Title: Negative-mode metabolites in caecal contents of conventional mice

Caecal contents were collected from unstressed adult male C57BL/6J mice raised in conventional housing with a normal gut microbiota and fed standard chow. The extract was profiled by untargeted reversed-phase LC-MS/MS in negative ion mode, which favours acids such as fatty acids, bile acids and phenolic compounds.

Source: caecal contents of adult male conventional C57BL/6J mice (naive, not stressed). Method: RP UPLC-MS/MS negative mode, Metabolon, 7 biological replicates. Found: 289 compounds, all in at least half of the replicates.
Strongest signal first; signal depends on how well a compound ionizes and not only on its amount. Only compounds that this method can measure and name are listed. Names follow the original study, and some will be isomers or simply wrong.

1. Linoleic acid
2. Palmitic acid
3. Oleic acid or Vaccenic acid
4. Stearic acid
5. Butyric acid or Isobutyric acid
6. 10-Hydroxystearic acid
7. FA 18:3
8. Deoxycholic acid
9. FA 15:0
10. beta-Muricholic acid
11. Myristic acid
12. 3-Phenylpropanoic acid
13. Pentadecanoic acid
14. FA 20:1
15. Valine
16. Palmitoleic acid
17. Malic acid
18. 4-Methyl-2-oxopentanoic acid
19. Arachidonic acid
20. FA 17:0
21. 3-Methyl-2-oxopentanoic acid
22. FA 20:0
23. Cholic acid sulfate
24. Valeric acid
25. Linoleoyl ethanolamide
26. 2-Hydroxynervonic acid (tentative)
27. 2-Hydroxypalmitic acid
28. Behenic acid (tentative)
29. 13-HODE or 9-HODE
30. 3-Dehydrodeoxycholic acid
31. 3-(3-Hydroxyphenyl)propionic acid
32. 12-Ketolithocholic acid
33. MG 18:2
34. Uridine
35. Ferulic acid
36. MG 16:0
37. 2-Hydroxybehenic acid
38. Thymidine
39. Cholic acid
40. Enterolactone
41. FA 20:2
42. MG 18:1
43. 2-Hydroxyarachidic acid (tentative)
44. Histidine
45. Octadecanedioic acid
46. 12(13)-EpOME
47. Isovaleric acid
48. FA 20:3
49. 4-Pyridoxic acid
50. Ursocholic acid
51. 12,13-DiHOME
52. FA 22:1
53. 2'-Deoxyinosine
54. Lithocholic acid
55. FA 12:0
56. Octadecenedioic acid
57. Glycerol
58. Citric acid
59. Guanosine
60. Pyroglutamic acid
61. Thymine
62. Deoxyguanosine
63. Equol
64. Taurocholic acid
65. Sulfate (tentative)
66. Dodecanedioic acid
67. Nonadecanoic acid
68. 2'-Deoxyuridine
69. FA 14:1
70. FA 17:1
71. alpha-Muricholic acid
72. 16-Hydroxypalmitic acid
73. FA 22:4
74. Dihydroferulic acid
75. 2-Oxindole-3-acetic acid
76. Isoleucylglycine
77. 4-Hydroxyphenylpyruvic acid
78. 7-Ketodeoxycholic acid
79. Pseudouridine
80. FA 8:0
81. Azelaic acid
82. FA 14:2 (tentative)
83. 2-Hydroxystearic acid
84. FA 10:0
85. FA 16:2
86. DHA
87. Sebacic acid
88. LPG 18:1 (tentative)
89. Daidzein
90. N-Formylmethionine
91. LPS 18:0 (tentative)
92. Nervonic acid (tentative)
93. FA 6:0
94. Genistein
95. 2-Hydroxysebacic acid
96. 5,6-Dihydrouridine
97. 3-Hydroxyhexadecanoic acid
98. 9,10-DiHOME
99. N-Acetylmuramic acid
100. LPG 16:0 (tentative)
101. Oxalic acid
102. Tauromuricholic acid
103. FA 19:1
104. LPA 18:1
105. 4-Hydroxyphenylacetic acid
106. 6-Oxolithocholic acid
107. LPA 16:0
108. Phenylpyruvic acid
109. LPG 18:0
110. N-Acetyl-beta-glucosaminylamine
111. FA 22:5
112. TMP
113. N-Acetylmethionine
114. N-Acetylthreonine
115. 18-Methylnonadecanoic acid
116. 3-Hydroxymargaroylglycine
117. 5-Methyluridine
118. 3-Hydroxytetradecanoic acid
119. Indole-3-carboxaldehyde
120. FA 7:0
121. Benzoic acid
122. 6-beta-Hydroxylithocholic acid
123. LPI 16:0
124. LPE P-16:0 (tentative)
125. Undecanedioic acid
126. Enterodiol
127. Pyrraline
128. EPA
129. Isohyodeoxycholic acid
130. MGMG 16:0 (tentative)
131. Leucylglycine
132. N-Acetyltaurine
133. MG 15:0
134. 3-Hydroxystearic acid
135. Xanthosine
136. Dehydrolithocholic acid
137. FA 19:0
138. FA 22:3 (tentative)
139. FA 22:2
140. MG 16:0;O (tentative)
141. 1-Kestose
142. Uric acid
143. Chenodeoxycholic acid sulfate
144. MGMG 18:2 (tentative)
145. Guanosine 2',3'-cyclic phosphate
146. N-Acetyltryptophan
147. Taurodeoxycholic acid
148. 2-Methylcitric acid or Homocitric acid
149. Sinapic acid
150. 12-Dehydrocholic acid
151. LPA 18:2 (tentative)
152. MG 14:0
153. 3-Hydroxydecanoic acid
154. Hexadecanedioic acid
155. 3-Deoxy-D-manno-octulosonic acid
156. Indolepropionic acid
157. LPA 18:0
158. Raffinose: seen in 6 of 7
159. FA 10:1 (tentative)
160. 4-Thiouracil
161. 2-Hydroxyisocaproic acid
162. Lactobacillic acid
163. Kynurenic acid
164. N-Acetylpyrraline
165. FA 12:2 (tentative)
166. FMN
167. Hyocholic acid
168. 6-Oxopiperidine-2-carboxylic acid
169. 4-Hydroxycinnamic acid
170. N-Formylphenylalanine
171. Uridine 2',3'-cyclic phosphate: seen in 6 of 7
172. LPI 18:0
173. 4-Methylthio-2-oxobutanoic acid
174. FA 16:1;DC (tentative)
175. Erythrose: seen in 4 of 7
176. 3'-GMP: seen in 6 of 7
177. DGMG 18:2 (tentative)
178. 4-Hydroxybenzaldehyde: seen in 6 of 7
179. 2-Hydroxy-3-methylvaleric acid
180. N-Acetylphenylalanine
181. I-Urobilinogen
182. LPS 16:0 (tentative)
183. 4-Hydroxybenzoic acid
184. 3-Dehydrocholic acid
185. Soyasaponin III
186. Phenylacetic acid
187. FA 12:1: seen in 6 of 7
188. Ethyl alpha-glucopyranoside: seen in 6 of 7
189. LPE 18:0 (tentative)
190. 3-(4-Hydroxyphenyl)propionic acid
191. DGMG 16:0 (tentative)
192. Phenyllactic acid
193. 3'-UMP: seen in 6 of 7
194. 3-(3-Hydroxyphenyl)propionic acid sulfate
195. Enterolactone sulfate
196. Valerylglycine
197. Isovalerylglycine
198. FA 12:1;DC (tentative)
199. N-delta-Acetylornithine
200. 3-Hydroxydodecanoic acid
201. N-Acetylvaline
202. Glycocholic acid sulfate
203. Tyrosylglycine
204. N-Acetylisoleucine
205. CpC (tentative)
206. N-Acetylleucine
207. Taurochenodeoxycholic acid
208. Equol sulfate
209. N-Acetyltyrosine
210. gamma-Glutamylleucine
211. Digalactosylglycerol (tentative)
212. FA 16:3
213. Vanillic acid
214. 3-Hydroxybehenic acid (tentative): seen in 6 of 7
215. 8-Hydroxyoctanoic acid
216. Indoleacetic acid
217. 3-Hydroxysebacic acid
218. 3-Indoleglyoxylic acid
219. FAD
220. Tetradecanedioic acid
221. Eicosanedioic acid
222. Ethyl beta-glucopyranoside: seen in 6 of 7
223. CpU (tentative)
224. LPG 18:2 (tentative)
225. UpU
226. gamma-Glutamylisoleucine (tentative)
227. Isobutyrylglycine
228. Catechol sulfate
229. Octadecadienedioic acid (tentative)
230. Syringic acid
231. Hydroxyundecanedioic acid (tentative)
232. 3,4-Dihydroxybenzoic acid: seen in 5 of 7
233. 3-Hydroxydodecanedioic acid (tentative): seen in 6 of 7
234. LPC 16:0 (tentative)
235. LPI 18:2 (tentative): seen in 6 of 7
236. Docosanedioic acid
237. Tyrosol
238. 3-Hydroxyoctanoic acid
239. 1,5-Anhydroglucitol: seen in 5 of 7
240. UpC (tentative)
241. Phenol sulfate
242. Taurohyodeoxycholic acid: seen in 5 of 7
243. Indolelactic acid
244. 4-Chlorobenzoic acid
245. Butyrylglycine
246. GpC
247. Naringenin
248. FA 10:1: seen in 6 of 7
249. N-Butyrylleucine
250. 2-Hydroxydecanoic acid
251. Tauroursodeoxycholic acid: seen in 6 of 7
252. Indole-3-carboxylic acid
253. 2-Aminophenol sulfate: seen in 6 of 7
254. N-Linoleoylglycine: seen in 5 of 7
255. Soyasaponin I
256. Pantethine: seen in 6 of 7
257. Apigenin
258. N-Butyrylisoleucine
259. 2'-O-Methyluridine
260. Glycocholic acid
261. Chrysoeriol
262. 3-Hydroxyhexanoic acid: seen in 6 of 7
263. CpA: seen in 5 of 7
264. 3'-AMP: seen in 6 of 7
265. Ferulic acid 4-sulfate: seen in 5 of 7
266. N-Acetylaspartylglutamic acid
267. Indoleacrylic acid
268. CpG: seen in 4 of 7
269. Genistein sulfate (tentative): seen in 4 of 7
270. Hydroquinone sulfate: seen in 4 of 7
271. Phytic acid: seen in 4 of 7
272. 3beta-Hydroxy-5-cholenoic acid: seen in 6 of 7
273. UpG: seen in 5 of 7
274. Heptadecanedioic acid: seen in 6 of 7
275. 7,12-Diketolithocholic acid: seen in 6 of 7
276. Cinnamoylglycine: seen in 4 of 7
277. GpU: seen in 6 of 7
278. Vanilloylglycine: seen in 5 of 7
279. Soyasaponin II: seen in 5 of 7
280. Phenylacetylglutamine
281. UpA: seen in 4 of 7
282. Dihydrocaffeic acid sulfate: seen in 4 of 7
283. O-Sulfotyrosine: seen in 6 of 7
284. Glycomuricholic acid (tentative): seen in 6 of 7
285. N6-Carbamoylthreonyladenosine: seen in 5 of 7
286. Hippuric acid: seen in 4 of 7
287. Adenosine 2',3'-cyclic phosphate: seen in 4 of 7
288. beta-Citrylglutamic acid: seen in 4 of 7
289. Phenylacetyltaurine: seen in 4 of 7

Long-chain fatty acids, led by linoleic and palmitic acid, dominate the list. Several microbial products also rank high: butyrate (or isobutyrate), the secondary bile acid deoxycholic acid, formed by bacterial 7α-dehydroxylation, and 10-hydroxystearic acid, made by bacteria that hydrate oleic acid.